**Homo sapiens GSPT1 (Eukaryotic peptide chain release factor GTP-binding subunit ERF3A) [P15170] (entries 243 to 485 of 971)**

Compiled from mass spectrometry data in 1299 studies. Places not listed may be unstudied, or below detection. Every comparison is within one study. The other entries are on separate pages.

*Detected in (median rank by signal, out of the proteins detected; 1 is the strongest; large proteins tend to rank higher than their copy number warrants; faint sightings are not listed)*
  PL45 cells: #460 of 2500 (1 study)
  ARPE-19 cells: #750 of 6600 (2 studies, 600 to 910)
  PSN1 cells: #880 of 8900 (1 study)
  TT cells: #840 of 8100 (1 study)
  CD4+CCR6+ T cells: #660 of 5000 (1 study)
  A549-ACE2 cells: #720 of 6000 (2 studies, 270 to 1200)
  451Lu cells: #590 of 4000 (1 study)
  pluripotent stem cell-derived neurons: #600 of 4100 (1 study)
  meibomian gland carcinoma cells: #570 of 3800 (1 study)
  keratinocytes: #600 of 4200 (5 studies, 440 to 730)
  lymphoblastoid cells: #560 of 3600 (2 studies, 430 to 700)
  2102Ep cells: #530 of 3200 (1 study)
  MKN cells: #440 of 2200 (1 study)
  DLD-1 cells: #580 of 3800 (9 studies, middle half 520 to 660)
  THP-1 macrophages (Homo sapiens with Vaccinia virus): #800 of 7200 (1 study)
  PC-3 cells: #680 of 5200 (9 studies, middle half 630 to 850)
  neural stem cells: #870 of 8400 (2 studies, 840 to 900)
  HPDE cells: #480 of 2500 (1 study)
  U-87 MG cells: #690 of 5200 (4 studies, 410 to 1100)
  lentoid bodies: #900 of 8700 (1 study)
  MDA-MB-231-LM2 cells: #720 of 5600 (1 study)
  THP-1 cells (Homo sapiens with Semliki Forest virus): #680 of 4900 (1 study)
  iPSC-derived retinal pigment epithelium: #850 of 7600 (1 study)
  foreskin fibroblasts: #700 of 5100 (2 studies, 610 to 790)
  Ishikawa cells: #720 of 5400 (2 studies, 520 to 910)
  liver spheroids: #760 of 5900 (1 study)
  Capan-2 cells: #600 of 3700 (2 studies, 410 to 790)
  pluripotent stem cells: #740 of 5600 (1 study)
  THP-1 macrophages: #700 of 4900 (9 studies, middle half 660 to 890)
  Ewing sarcoma xenograft tumors (Homo sapiens with Mus musculus): #740 of 5600 (1 study)
  WM-266-4 cells: #490 of 2500 (1 study)
  WPMY-1 cells: #550 of 3100 (1 study)
  LNCaP-abl cells: #430 of 1900 (1 study)
  HCT116 cells: #740 of 5400 (31 studies, middle half 590 to 1000)
  SK-N-SH cells (Homo sapiens with Japanese encephalitis virus): #570 of 3200 (1 study)
  embryo: #350 of 1200 (1 study)
  HEL cells: #750 of 5500 (1 study)
  HT-29 cells: #860 of 7100 (6 studies, 360 to 1100)
  MV4-11 cells: #840 of 6700 (5 studies, 510 to 1100)
  pancreatic stellate cells: #670 of 4200 (1 study)
  HCC1937 cells: #650 of 4100 (1 study)
  PC-3 and PC-3M cells: #530 of 2600 (1 study)
  U251 cells: #840 of 6600 (2 studies, 620 to 1100)
  T-ALL cells: #710 of 4800 (2 studies, 370 to 1100)
  circulating osteoprogenitor cells: #550 of 2900 (1 study)
  MCF10A cells: #780 of 5600 (9 studies, middle half 590 to 950)
  head and neck squamous cell carcinoma tumor: #1000 of 9200 (1 study)
  U1 cells (Homo sapiens with Human immunodeficiency virus 1): #840 of 6400 (1 study)
  HMC3 cells: #940 of 8200 (1 study)
  HaCaT cells: #590 of 3200 (8 studies, middle half 530 to 680)
  RCC4 cells: #830 of 6300 (1 study)
  Hs 578T cells: #790 of 5600 (2 studies, 450 to 1100)
  cerebral organoids: #800 of 5700 (8 studies, middle half 680 to 1300)
  ovarian tumor: #900 of 7300 (3 studies, 760 to 1200)
  epithelial cells: #560 of 2900 (1 study)
  cervical squamous cell carcinoma cells: #840 of 6300 (1 study)
  SK-N-SH cells (Homo sapiens with West Nile virus): #600 of 3200 (1 study)
  Flp-In T-REx 293 cells: #970 of 8300 (1 study)
  UM-UC-3 cells: #680 of 4100 (2 studies, 590 to 780)
  HT-1080 cells: #750 of 5000 (5 studies, 360 to 960)
  iPSC-derived cardiomyocyte differentiation culture: #700 of 4400 (1 study)
  MOLT-4 cells: #760 of 5000 (1 study)
  NUGC cells: #510 of 2200 (1 study)
  143B cells: #720 of 4500 (1 study)
  skin fibroblasts: #680 of 3900 (8 studies, middle half 520 to 1100)
  NCI-H2030 cells: #810 of 5600 (2 studies, 690 to 930)
  reticulocytes: #370 of 1200 (1 study)
  embryonic stem cells: #920 of 7200 (5 studies, 230 to 1100)
  U2OS cells: #760 of 5000 (19 studies, middle half 600 to 1000)
  HFF-1 cells: #750 of 4700 (4 studies, 540 to 980)
  giant cell tumor of bone cells: #920 of 7000 (1 study)
  SW48 cells: #640 of 3400 (1 study)
  JSQ-3 cells: #620 of 3300 (1 study)
  skin organoid epidermis: #930 of 7100 (1 study)
  OCI-AML3 cells: #710 of 4100 (3 studies, 510 to 1100)
  H4 cells: #790 of 5100 (1 study)
  THP-1 cells: #800 of 5100 (13 studies, middle half 540 to 1100)
  HGEK-16 gingival keratinocytes (Homo sapiens with Aggregatibacter actinomycetemcomitans): #640 of 3300 (1 study)
  SCC61 cells: #640 of 3300 (1 study)
  AMO-1 cells: #810 of 5300 (1 study)
  NCH82 cells: #570 of 2600 (1 study)
  SQ20B cells: #640 of 3200 (1 study)
  pancreatic tumor: #980 of 7600 (3 studies, 800 to 1300)
  HPAC cells: #740 of 4300 (2 studies, 710 to 760)
  HMEC-1 cells: #650 of 3300 (1 study)
  myoblasts: #660 of 3400 (1 study)
  MDA-MB-231 cells: #750 of 4300 (38 studies, middle half 610 to 1100)
  SW1463 cells: #1100 of 8600 (1 study)
  EGI-1 cells: #870 of 5800 (1 study)
  WI-38 cells: #570 of 2500 (1 study)
  A375R cells: #860 of 5600 (1 study)
  H1688 cells: #530 of 2200 (1 study)
  QH cells: #680 of 3500 (1 study)
  blood platelets: #500 of 1900 (3 studies, 420 to 1000)
  myoblasts (Homo sapiens with Zika virus): #660 of 3300 (1 study)
  glioma stem cells: #970 of 7000 (3 studies, 850 to 1900)
  peripheral blood leukocytes: #740 of 4100 (1 study)
  SK-N-BE(2)-C cells: #790 of 4700 (1 study)
  RT-112 cells: #590 of 2600 (2 studies, 130 to 1000)
  MelJuso cells: #680 of 3400 (1 study)
  induced neurons: #890 of 5900 (5 studies, 330 to 1500)
  3D bone model: #670 of 3300 (1 study)
  AC16 cells: #930 of 6500 (2 studies, 720 to 1100)
  aortic smooth muscle cells: #850 of 5300 (1 study)
  PNT1A cells: #850 of 5300 (1 study)
  SeAx cells: #690 of 3500 (1 study)
  VCaP cells: #930 of 6300 (2 studies, 910 to 950)
  KM12 cells: #870 of 5500 (2 studies, 250 to 1500)
  293T cells: #860 of 5400 (2 studies, 530 to 1200)
  fibroblasts (Homo sapiens with Human betaherpesvirus 5): #980 of 6900 (1 study)
  pancreatic islets: #810 of 4700 (3 studies, 640 to 1700)
  umbilical vein endothelial cells: #760 of 4100 (6 studies, 460 to 1300)
  NCI-H660 cells: #1200 of 9500 (1 study)
  pancreatic neuroendocrine neoplasm: #990 of 7000 (1 study)
  brainstem organoids: #650 of 3000 (1 study)
  CFPAC-1 cells: #570 of 2300 (1 study)
  colon cancer cells: #930 of 6100 (1 study)
  Caco-2 cells (Homo sapiens with Severe acute respiratory syndrome coronavirus 2): #850 of 5100 (4 studies, 480 to 1600)
  Burkitt lymphoma tumor: #830 of 4900 (1 study)
  LS174T cells: #820 of 4700 (2 studies, 670 to 970)
  dermal lymphatic endothelial cells: #820 of 4600 (1 study)
  SK-N-SH cells: #690 of 3300 (1 study)
  iPSC-derived neuronal cells: #1100 of 7600 (1 study)
  intestinal epithelial cell monolayers: #890 of 5500 (1 study)
  cancer-associated fibroblasts: #990 of 6700 (2 studies, 950 to 1000)
  enteroids: #960 of 6300 (1 study)
  Huh7 cells (Homo sapiens with Severe acute respiratory syndrome coronavirus 2): #920 of 5900 (2 studies, 300 to 1500)
  adipocytes: #740 of 3700 (2 studies, 600 to 880)
  HCT-15 cells: #930 of 5900 (2 studies, 510 to 1400)
  AGS cells: #880 of 5300 (3 studies, 800 to 1100)
  urothelial tumoroids: #750 of 3800 (1 study)
  MO3.13 cells: #540 of 2000 (3 studies, 330 to 720)
  CHME3 cells: #750 of 3800 (1 study)
  RERF-LC-KJ cells: #700 of 3300 (1 study)
  HGEK-16 gingival keratinocytes: #680 of 3100 (1 study)
  prostate cancer cells: #830 of 4500 (4 studies, 670 to 1700)
  HGEK-16 gingival keratinocytes (Homo sapiens with Aggregatibacter aphrophilus): #710 of 3300 (1 study)
  colon goblet cells: #1000 of 6800 (1 study)
  NBL-S cells: #770 of 3900 (1 study)
  stem cell-derived islets: #850 of 4700 (1 study)
  SW1710 cells: #620 of 2500 (1 study)
  Calu-3 cells: #1100 of 7400 (2 studies, 500 to 1600)
  HGEK-16 gingival keratinocytes (Homo sapiens with Aggregatibacter aphrophilus with Aggregatibacter actinomycetemcomitans): #720 of 3300 (1 study)
  Huh7 cells: #1100 of 7200 (11 studies, middle half 840 to 1500)
  bone marrow mesenchymal stem cells: #790 of 4000 (3 studies, 200 to 1400)
  hippocampal graft (Homo sapiens with Mus musculus): #1100 of 7600 (1 study)
  trophoblast stem cells: #910 of 5200 (2 studies, 910 to 920)
  SK-OV-3 cells: #790 of 3900 (3 studies, 680 to 840)
  placenta barrier model: #1100 of 7000 (1 study)
  C-28/I2 cells: #780 of 3800 (1 study)
  Kasumi-1 cells: #900 of 5000 (2 studies, 870 to 940)
  platelets: #680 of 2800 (6 studies, 190 to 1400)
  MOLM-13 cells: #980 of 5800 (3 studies, 610 to 1000)
  bronchial epithelial cells: #780 of 3600 (2 studies, 480 to 1100)
  WaGa cells (Homo sapiens with Merkel cell polyomavirus): #810 of 4000 (1 study)
  mobilized peripheral blood CD34+ cells: #1200 of 8300 (1 study)
  iPSC-derived neurons: #1100 of 6600 (5 studies, 750 to 3700)
  iPSC-derived cardiomyocytes: #1000 of 6000 (7 studies, 360 to 1800)
  A2780 cells: #1100 of 7300 (3 studies, 810 to 1300)
  testis: #980 of 5700 (1 study)
  AML cells: #990 of 5700 (3 studies, 240 to 2100)
  prefrontal cortex: #1200 of 8500 (1 study)
  germinal vesicle oocytes: #1000 of 6000 (1 study)
  ABC-1 cells: #760 of 3300 (1 study)
  NCM460 cells: #480 of 1300 (1 study)
  SK-MEL-28 cells: #1100 of 7000 (2 studies, 940 to 1300)
  22Rv1 cells: #930 of 4900 (7 studies, 580 to 2300)
  breast cell lines: #640 of 2300 (1 study)
  DKFZ-BT40 cells: #990 of 5600 (1 study)
  high-grade glioma: #900 of 4600 (1 study)
  T cells: #810 of 3700 (7 studies, 560 to 1200)
  NCI-H23 cells: #1000 of 6100 (2 studies, 860 to 1200)
  activated CD4+ T cells: #780 of 3400 (1 study)
  leukemic stem/progenitor cells: #1200 of 7800 (1 study)
  aortic endothelial cells: #820 of 3700 (1 study)
  memory T cells: #1000 of 5500 (1 study)
  anterior lens capsule: #1000 of 5500 (1 study)
  T24 cells: #740 of 3000 (3 studies, 380 to 900)
  RPTEC/TERT1 cells: #850 of 4000 (1 study)
  LPS141 cells: #1100 of 6600 (1 study)
  pancreatic duct-like organoids: #980 of 5200 (2 studies, 430 to 1500)
  KGN cells: #870 of 4100 (3 studies, 740 to 920)
  COR-L24 cells: #1300 of 8500 (1 study)
  LOUCY cells: #830 of 3600 (1 study)
  HepAD38 cells: #910 of 4400 (1 study)
  colon organoids: #800 of 3300 (3 studies, 500 to 930)
  bone marrow stromal cells: #730 of 2800 (2 studies, 700 to 760)
  cholangiocytes: #1200 of 7500 (1 study)
  frontal lobe: #750 of 3000 (1 study)
  293T cells (Homo sapiens with Severe acute respiratory syndrome coronavirus 2): #1200 of 7600 (1 study)
  limbal epithelial stem cells: #880 of 4100 (1 study)
  H226 cells: #780 of 3100 (1 study)
  NB4 cells: #970 of 4900 (2 studies, 550 to 1400)
  kidney tubulointerstitium: #1100 of 6800 (1 study)
  A431 cells: #920 of 4400 (3 studies, 590 to 2000)
  C1R cells: #660 of 2200 (1 study)
  SiHa cells: #530 of 1400 (1 study)
  H460 cells: #970 of 4800 (2 studies, 640 to 1300)
  NB1 cells: #1300 of 8300 (2 studies, 830 to 1700)
  alveolar type 2 epithelial cells: #720 of 2600 (1 study)
  glioblastoma cells: #1000 of 5000 (6 studies, 580 to 1400)
  pancreatic cancer cells: #1100 of 6300 (3 studies, 1100 to 1800)
  naive T cells: #1000 of 5400 (1 study)
  granulosa cells: #900 of 4000 (4 studies, 760 to 1200)
  CD8+ CAR-T cells: #1100 of 6400 (1 study)
  LX-2 cells: #1200 of 7300 (2 studies, 1200 to 1300)
  EBC-1 cells: #1000 of 5000 (2 studies, 590 to 1400)
  B cells: #950 of 4400 (2 studies, 700 to 1200)
  hepatic stellate cells: #1200 of 6400 (1 study)
  bone marrow mesenchymal stromal cells: #1000 of 4800 (2 studies, 720 to 1300)
  colorectal cancer organoids: #1100 of 6200 (3 studies, 790 to 1600)
  nasal epithelium ALI culture (Homo sapiens with Severe acute respiratory syndrome coronavirus 2): #950 of 4300 (1 study)
  cardiac organoids: #1000 of 5200 (2 studies, 780 to 1300)
  skin-derived mast cells: #930 of 4100 (1 study)
  HK-2 cells: #990 of 4600 (2 studies, 620 to 1300)
  HEK293 Flp-In cells: #1300 of 8400 (1 study)
  monocyte-derived dendritic cells: #670 of 2100 (1 study)
  HD-MB03 cells: #960 of 4300 (2 studies, 890 to 1000)
  thymus: #810 of 3100 (1 study)
  induced regulatory T cells: #860 of 3500 (1 study)
  synovial fibroblasts: #930 of 4100 (2 studies, 910 to 950)
  nasal epithelium ALI culture: #960 of 4300 (1 study)
  MAST109 cells: #1400 of 8700 (1 study)
  thrombus: #700 of 2300 (1 study)
  transplanted colon organoids: #1000 of 4700 (1 study)
  BPH1 cells: #580 of 1600 (1 study)
  colorectal adenoma: #1100 of 5200 (2 studies, 1000 to 1100)
  esophageal epithelium: #740 of 2500 (1 study)
  iPS cells: #920 of 3800 (4 studies, 710 to 940)
  OVCAR-3 cells: #1400 of 8700 (2 studies, 770 to 2000)
  Mast97 cells: #1400 of 8700 (1 study)
  choroid plexus organoids: #1200 of 6300 (1 study)
  LS180 cells: #1600 of 11000 (1 study)
  ChiPS4 cells: #930 of 3900 (1 study)
  urothelial tumor cells: #920 of 3700 (1 study)
  colon mucosa: #970 of 4100 (2 studies, 740 to 1200)
  metastatic pancreatic ductal adenocarcinoma tumor: #1300 of 7000 (1 study)
  bone marrow: #940 of 3800 (2 studies, 840 to 1000)
  lung tumor: #1000 of 4700 (5 studies, 250 to 1500)
  microglia: #1300 of 7200 (1 study)
  triple-negative breast cancer cells: #730 of 2300 (1 study)
  breast: #1200 of 5900 (3 studies, 760 to 3100)
  BT40 cells: #1100 of 4600 (1 study)